Adap1 ArfGAP with dual PH domains 1, Rattus norvegicus

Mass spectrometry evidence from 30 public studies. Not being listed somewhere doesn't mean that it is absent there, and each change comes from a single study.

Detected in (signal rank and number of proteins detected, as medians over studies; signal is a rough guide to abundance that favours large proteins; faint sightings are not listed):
* nucleus accumbens	no. 370 of 5900 (2 studies, 68 to 660)
* frontal cortex	no. 670 of 5800 (2 studies, 530 to 810)
* medial prefrontal cortex	no. 620 of 4500 (1 study)
* cerebellar white matter	no. 710 of 4900 (1 study)
* hippocampus	no. 690 of 4600 (8 studies, middle half 640 to 830)
* visual cortex	no. 480 of 1900 (1 study)
* cerebellum molecular layer	no. 860 of 5100 (1 study)
* medial amygdala	no. 880 of 4500 (1 study)
* spinal cord	no. 1200 of 6700 (2 studies, 920 to 1400)
* neocortex	no. 940 of 3300 (1 study)
* trigeminal ganglion	no. 1300 of 4800 (1 study)
* brain	no. 1100 of 3300 (5 studies, 790 to 1300)
* cortical neurons	no. 1200 of 3300 (2 studies, 1100 to 1300)
* INS-1 cells	no. 1800 of 5000 (1 study)
* INS-1E cells	no. 3100 of 10000 (1 study)
* neurointermediate lobe of pituitary	no. 3300 of 7400 (2 studies, 2500 to 4100)

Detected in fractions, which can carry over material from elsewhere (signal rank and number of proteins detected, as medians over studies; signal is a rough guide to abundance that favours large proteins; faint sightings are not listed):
* frontal cortex, synaptosomes	no. 490 of 6700 (1 study)
* brain, synaptic vesicles	no. 610 of 3200 (1 study)
* hippocampus, synaptoneurosomes	no. 820 of 3800 (1 study)
* INS-1E cells, cytoplasm	no. 1200 of 6800 (1 study)

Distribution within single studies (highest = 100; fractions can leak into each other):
* fractions of INS-1E cells: cytoplasm 100, whole 23, membranes 8, nucleus 3

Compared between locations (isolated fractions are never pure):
* brain vs liver, in Rattus norvegicus: quantified only in brain (n=3)
* cytoplasm vs total lysate, in Rattus norvegicus INS-1E cells: 3.2-fold higher (n=3)
* membrane fraction vs total lysate, in Rattus norvegicus INS-1E cells: 3.6-fold lower (n=3)
* nucleus vs total lysate, in Rattus norvegicus INS-1E cells: 6.9-fold lower (n=3)